Sub1 Activated RNA polymerase II transcriptional coactivator p15, Rattus norvegicus

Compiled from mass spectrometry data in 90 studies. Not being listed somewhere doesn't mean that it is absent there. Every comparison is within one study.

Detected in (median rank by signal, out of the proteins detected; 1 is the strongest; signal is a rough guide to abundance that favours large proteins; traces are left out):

cultured neuronal cells | #190 of 6300 (1 study)
glomerulus | #350 of 6200 (1 study)
spleen | #280 of 2600 (1 study)
kidney tubules | #430 of 5900 (1 study)
heart primordium | #530 of 7200 (1 study)
testis | #360 of 3000 (4 studies, 310 to 630)
spermatocytes | #490 of 4300 (1 study)
PC12 cells | #450 of 3600 (3 studies, 120 to 1300)
visual cortex | #340 of 1900 (1 study)
INS-1E cells | #630 of 6300 (2 studies, 280 to 980)
INS-1 832/13 cells | #460 of 3200 (1 study)
primitive heart tube | #680 of 7100 (1 study)
retina | #150 of 350 (1 study)
lung | #660 of 5100 (3 studies, 520 to 3000)
INS-1 cells | #680 of 5000 (1 study)
cerebral cortex | #610 of 3900 (1 study)
oligodendrocyte precursor cells | #600 of 3400 (1 study)
R28 cells | #790 of 4200 (1 study)
skeletal muscle | #730 of 3400 (1 study)
NR8383 cells | #760 of 3700 (2 studies, 660 to 850)
spermatids | #850 of 4200 (1 study)
kidney | #840 of 4000 (6 studies, 560 to 1100)
hippocampus | #960 of 4400 (9 studies, middle half 890 to 1600)
Sertoli cells | #990 of 4400 (1 study)
atrial cardiomyocytes | #990 of 4400 (1 study)
lateral septum | #930 of 3800 (1 study)
neurointermediate lobe of pituitary | #1400 of 7400 (2 studies, 1100 to 1700)
submandibular gland | #1200 of 4700 (1 study)
nucleus accumbens | #1300 of 5900 (2 studies, 1200 to 1500)
medial amygdala | #1100 of 4500 (1 study)
colon | #730 of 1800 (1 study)
NR8383 macrophages | #670 of 1300 (1 study)
brain | #1200 of 3200 (9 studies, middle half 960 to 1500)
bronchoalveolar lavage fluid | #690 of 1100 (1 study)
heart left ventricle | #1200 of 3300 (3 studies, 1000 to 1200)
C6 cells | #780 of 1300 (1 study)
prostate | #1300 of 3900 (1 study)
RCS cells | #1300 of 3400 (1 study)
spinal cord | #1700 of 5500 (4 studies, 880 to 2900)
ependymal cells | #770 of 1100 (1 study)
neocortex | #1300 of 3300 (1 study)
bone marrow mesenchymal stromal cells | #2000 of 7300 (1 study)
liver | #1300 of 3000 (12 studies, middle half 1200 to 1900)
astrocytes | #1500 of 3700 (1 study)
heart | #1600 of 4300 (8 studies, middle half 1300 to 2000)
cortical neurons | #1400 of 3300 (2 studies, 1300 to 1500)
primary hepatocytes | #1300 of 2200 (1 study)
cardiomyocytes | #1800 of 4000 (3 studies, 620 to 2100)
heart ventricle | #1300 of 2100 (1 study)
frontal cortex | #2200 of 5800 (2 studies, 1200 to 3300)
trigeminal ganglion | #2100 of 4800 (1 study)
ovary | #1600 of 2400 (1 study)
right atrium | #2700 of 5700 (1 study)
medial prefrontal cortex | #2500 of 4500 (1 study)
left atrium | #2800 of 5600 (1 study)
cerebellum molecular layer | #2700 of 5100 (1 study)
right ventricle | #2800 of 5300 (1 study)
left ventricle | #3000 of 5400 (1 study)
cerebellar white matter | #3300 of 4900 (1 study)

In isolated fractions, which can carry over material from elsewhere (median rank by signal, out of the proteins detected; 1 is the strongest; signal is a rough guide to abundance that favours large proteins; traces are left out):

INS-1E cells, membranes | #200 of 9300 (1 study)
INS-1E cells, cytoplasm | #230 of 6800 (1 study)
forebrain, nucleus | #150 of 850 (1 study)
PC12 cells, culture medium | #230 of 1900 (1 study)
INS-1E cells, nucleus | #850 of 9300 (1 study)
cultured neuronal cells, culture medium | #540 of 2900 (1 study)

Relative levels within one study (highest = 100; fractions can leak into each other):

spleen 100, testis 78, brain 42, lung 36, down to skeletal muscle 7
testis 100, lung 63, kidney 48, skeletal muscle 44
fractions of INS-1E cells: cytoplasm 100, membranes 94, whole 63, nucleus 25

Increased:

bile acid diet (1% w/w, 10 days) vs control diet [colonic epithelial cells isolated from male Wistar Munich rats]: 1.3× (n=5)
Torin1 vs untreated, Fam134a knockout [rat RCS chondrosarcoma cells]: 1.6× (n=4)

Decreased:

MCAO with 7 days reperfusion vs sham [right cerebral cortex of adult rats]: 2.2× (n=4)
MCAO with 14 days reperfusion vs sham [right cerebral cortex of adult rats]: 1.7× (n=4)

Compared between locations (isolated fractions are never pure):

nucleus vs total lysate [Rattus norvegicus INS-1E cells]: 2.3× lower (n=3)
liver vs brain [Rattus norvegicus]: 2.4× lower (n=8, technical repeats)
testis vs liver, both fresh frozen [Rattus norvegicus]: 2.2× higher (n=4)
testis vs kidney [Rattus norvegicus]: 2.1× higher (n=4)
testis vs liver [Rattus norvegicus]: 2.6× higher (n=3)

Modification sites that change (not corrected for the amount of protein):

S17 phosphorylation (Q63396): hyperosmotic stress vs untreated [differentiated rat L6 myotubes]: 2.3× higher (n=3)